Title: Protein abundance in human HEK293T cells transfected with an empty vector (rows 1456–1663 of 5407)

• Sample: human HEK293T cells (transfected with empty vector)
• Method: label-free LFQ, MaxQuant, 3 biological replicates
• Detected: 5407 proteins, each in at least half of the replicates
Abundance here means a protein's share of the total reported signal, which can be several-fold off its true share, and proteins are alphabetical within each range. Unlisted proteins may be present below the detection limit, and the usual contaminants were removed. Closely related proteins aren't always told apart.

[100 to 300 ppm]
Gene	Protein
AAMP	Angio-associated migratory cell protein
ABCF2	ATP-binding cassette sub-family F member 2
ACAD9	Complex I assembly factor ACAD9, mitochondrial
ACBD3	Golgi resident protein GCP60
ACO1	Cytoplasmic aconitate hydratase
AFG2A	ATPase family gene 2 protein homolog A
AP2M1	AP-2 complex subunit mu
AP3D1	AP-3 complex subunit delta-1
AP3S1	AP-3 complex subunit sigma-1
APEH	Acylamino-acid-releasing enzyme
APIP	Methylthioribulose-1-phosphate dehydratase
ARL6IP1	ADP-ribosylation factor-like protein 6-interacting protein 1
ARL8A	ADP-ribosylation factor-like protein 8A
ARMT1	Damage-control phosphatase ARMT1
ATAD3A	ATPase family AAA domain-containing protein 3A
ATAD3B	ATPase family AAA domain-containing protein 3B
ATG3	Ubiquitin-like-conjugating enzyme ATG3
ATP6V1G1	V-type proton ATPase subunit G 1
BAG2	BAG family molecular chaperone regulator 2
BAZ1B	Tyrosine-protein kinase BAZ1B
BLM	RecQ-like DNA helicase BLM
BLVRA	Biliverdin reductase A
BLVRB	Flavin reductase (NADPH)
BROX	BRO1 domain-containing protein BROX
CALD1	Caldesmon
CASP3	Caspase-3
CDK2	Cyclin-dependent kinase 2
CDKN2A	Cyclin-dependent kinase inhibitor 2A
CEP170	Centrosomal protein of 170 kDa
CFAP20	Cilia- and flagella-associated protein 20
CFDP1	Craniofacial development protein 1
CHCHD2/CHCHD2P9	Coiled-coil-helix-coiled-coil-helix domain-containing protein 2
CMPK1	UMP-CMP kinase
CNDP2	Cytosolic non-specific dipeptidase
CNP	2',3'-cyclic-nucleotide 3'-phosphodiesterase
COPS2	COP9 signalosome complex subunit 2
COPS5	COP9 signalosome complex subunit 5
COPS7A	COP9 signalosome complex subunit 7a
COPS8	COP9 signalosome complex subunit 8
CSK	Tyrosine-protein kinase CSK
CSNK2A2	Casein kinase II subunit alpha'
CSRP2	Cysteine and glycine-rich protein 2
CSTF1	Cleavage stimulation factor subunit 1
CSTF3	Cleavage stimulation factor subunit 3
CTBP1	C-terminal-binding protein 1
CTNNB1	Catenin beta-1
CUTA	Protein CutA
CYRIB	CYFIP-related Rac1 interactor B
DAD1	Dolichyl-diphosphooligosaccharide--protein glycosyltransferase subunit DAD1
DDX42	ATP-dependent RNA helicase DDX42
DHX30	ATP-dependent RNA helicase DHX30
DNM2	Dynamin-2
DPYSL2	Dihydropyrimidinase-related protein 2
DRAP1	Dr1-associated corepressor
DST	Dystonin
EEF1A2	Elongation factor 1-alpha 2
ENOPH1	Enolase-phosphatase E1
EXOSC2	Exosome complex component RRP4
EXOSC8	Exosome complex component RRP43
FKBP10	Peptidyl-prolyl cis-trans isomerase FKBP10
FTSJ3	pre-rRNA 2'-O-ribose RNA methyltransferase FTSJ3
GET3	ATPase GET3
GLS	Glutaminase kidney isoform, mitochondrial
GNPNAT1	Glucosamine 6-phosphate N-acetyltransferase
GOLPH3L	Golgi phosphoprotein 3-like
GPHN	Gephyrin
GPN1	GPN-loop GTPase 1
GRSF1	G-rich sequence factor 1
GSS	Glutathione synthetase
GSTK1	Glutathione S-transferase kappa 1
GTF2F2	General transcription factor IIF subunit 2
HAGH	Hydroxyacylglutathione hydrolase, mitochondrial
HBS1L	HBS1-like protein
HDLBP	Vigilin
HEBP1	Heme-binding protein 1
HIBCH	3-hydroxyisobutyryl-CoA hydrolase, mitochondrial
HMGA2	High mobility group protein HMGI-C
IK	Protein Red
IKBIP	Inhibitor of nuclear factor kappa-B kinase-interacting protein
ILVBL	2-hydroxyacyl-CoA lyase 2
IRF2BP2	Interferon regulatory factor 2-binding protein 2
KIF2A	Kinesin-like protein KIF2A
KIFBP	KIF-binding protein
KRR1	KRR1 small subunit processome component homolog
LAMTOR1	Ragulator complex protein LAMTOR1
LONP1	Lon protease homolog, mitochondrial
LRRFIP1	Leucine-rich repeat flightless-interacting protein 1
LYPLAL1	Lysophospholipase-like protein 1
ME2	NAD-dependent malic enzyme, mitochondrial
MED4	Mediator of RNA polymerase II transcription subunit 4
MFN2	Mitofusin-2
MGME1	Mitochondrial genome maintenance exonuclease 1
MGST1	Microsomal glutathione S-transferase 1
MGST3	Glutathione S-transferase 3, mitochondrial
MKI67	Proliferation marker protein Ki-67
MRE11	Double-strand break repair protein MRE11
MRI1	Methylthioribose-1-phosphate isomerase
MRPL2	Large ribosomal subunit protein uL2m
MRPL43	Large ribosomal subunit protein mL43
MRPS17	Small ribosomal subunit protein uS17m
MRPS28	Small ribosomal subunit protein bS1m
MRTO4	mRNA turnover protein 4 homolog
MSH2	DNA mismatch repair protein Msh2
MT-ATP8	ATP synthase F(0) complex subunit 8
MTCL1	Microtubule cross-linking factor 1
MTDH	Protein LYRIC
MTHFD2	Bifunctional methylenetetrahydrofolate dehydrogenase/cyclohydrolase, mitochondrial
MYG1	MYG1 exonuclease
NCAPD2	Condensin complex subunit 1
NCAPG	Condensin complex subunit 3
NDUFA10	NADH dehydrogenase [ubiquinone] 1 alpha subcomplex subunit 10, mitochondrial
NDUFA13	NADH dehydrogenase [ubiquinone] 1 alpha subcomplex subunit 13
NDUFA3	NADH dehydrogenase [ubiquinone] 1 alpha subcomplex subunit 3
NDUFB11	NADH dehydrogenase [ubiquinone] 1 beta subcomplex subunit 11, mitochondrial
NEK9	Serine/threonine-protein kinase Nek9
NHLRC2	NHL repeat-containing protein 2
NKRF	NF-kappa-B-repressing factor
NOC2L	Nucleolar complex protein 2 homolog
NOP10	H/ACA ribonucleoprotein complex subunit 3
NPC2	NPC intracellular cholesterol transporter 2
NPLOC4	Nuclear protein localization protein 4 homolog
NUMB	Protein numb homolog
NUP155	Nuclear pore complex protein Nup155
NUP62	Nuclear pore glycoprotein p62
NUP98	Nuclear pore complex protein Nup98-Nup96
OSGEP	tRNA N6-adenosine threonylcarbamoyltransferase
PACSIN2	Protein kinase C and casein kinase substrate in neurons protein 2
PBDC1	Protein PBDC1
PDCD10	Programmed cell death protein 10
PDLIM5	PDZ and LIM domain protein 5
PFDN6	Prefoldin subunit 6
PGM2	Phosphopentomutase
PGM3	Phosphoacetylglucosamine mutase
PGP	Glycerol-3-phosphate phosphatase
PHAF1	Phagosome assembly factor 1
PHC2	Polyhomeotic-like protein 2
PITRM1	Presequence protease, mitochondrial
PLIN3	Perilipin-3
PNPT1	Polyribonucleotide nucleotidyltransferase 1, mitochondrial
POLR2B	DNA-directed RNA polymerase II subunit RPB2
POLR2E	DNA-directed RNA polymerases I, II, and III subunit RPABC1
PPP1R7	Protein phosphatase 1 regulatory subunit 7
PPP2R2A	Serine/threonine-protein phosphatase 2A 55 kDa regulatory subunit B alpha isoform
PPWD1	Peptidylprolyl isomerase domain and WD repeat-containing protein 1
PREP	Prolyl endopeptidase
PRRC2A	Protein PRRC2A
PTPN1	Tyrosine-protein phosphatase non-receptor type 1
PTPN11	Tyrosine-protein phosphatase non-receptor type 11
RALA	Ras-related protein Ral-A
RANBP2	E3 SUMO-protein ligase RanBP2
RANBP3	Ran-binding protein 3
RAP1GDS1	Rap1 GTPase-GDP dissociation stimulator 1
RECQL	ATP-dependent DNA helicase Q1
REEP5	Receptor expression-enhancing protein 5
RFC3	Replication factor C subunit 3
RIMOC1	RAB7A-interacting MON1-CCZ1 complex subunit 1
RNF213	E3 ubiquitin-protein ligase RNF213
RPE	Ribulose-phosphate 3-epimerase
RPL7L1	Ribosomal protein uL30-like
SART3	Spliceosome associated factor 3, U4/U6 recycling protein
SDCBP	Syntenin-1
SEC23IP	SEC23-interacting protein
SEPHS1	Selenide, water dikinase 1
SIGMAR1	Sigma non-opioid intracellular receptor 1
SKIC8	Superkiller complex protein 8
SMARCC2	SWI/SNF complex subunit SMARCC2
SMARCE1	SWI/SNF-related matrix-associated actin-dependent regulator of chromatin subfamily E member 1
SNCA	Alpha-synuclein
SPAG9	C-Jun-amino-terminal kinase-interacting protein 4
SPCS2	Signal peptidase complex subunit 2
SRPRB	Signal recognition particle receptor subunit beta
STAU1	Double-stranded RNA-binding protein Staufen homolog 1
SUCLA2	Succinate--CoA ligase [ADP-forming] subunit beta, mitochondrial
SUPT5H	Transcription elongation factor SPT5
SUPT6H	Transcription elongation factor SPT6
SURF4	Surfeit locus protein 4
SWAP70	Switch-associated protein 70
SYMPK	Symplekin
TARS2	Threonine--tRNA ligase, mitochondrial
TEX10	Testis-expressed protein 10
THOP1	Thimet oligopeptidase
TIMM50	Mitochondrial import inner membrane translocase subunit TIM50
TJP1	Tight junction protein 1
TLE3	Transducin-like enhancer protein 3
TMA16	Translation machinery-associated protein 16
TMEM14C	Transmembrane protein 14C
TMEM263	Transmembrane protein 263
TMEM33	Transmembrane protein 33
TMEM43	Transmembrane protein 43
TNPO2	Transportin-2
TOMM20	Mitochondrial import receptor subunit TOM20 homolog
TPD52	Tumor protein D52
TRIP6	Thyroid receptor-interacting protein 6
TRMT10C	tRNA methyltransferase 10 homolog C
TRRAP	Transformation/transcription domain-associated protein
TSPAN6	Tetraspanin-6
TUBB4A	Tubulin beta-4A chain
TWF1	Twinfilin-1
UBA5	Ubiquitin-like modifier-activating enzyme 5
UBE2E3	Ubiquitin-conjugating enzyme E2 E3
UBE2O	(E3-independent) E2 ubiquitin-conjugating enzyme
UBXN7	UBX domain-containing protein 7
UFC1	Ubiquitin-fold modifier-conjugating enzyme 1
USP9X	Ubiquitin carboxyl-terminal hydrolase 9X
VAMP3	Vesicle-associated membrane protein 3
VPS26A	Vacuolar protein sorting-associated protein 26A
WDR26	WD repeat-containing protein 26
ZYX	Zyxin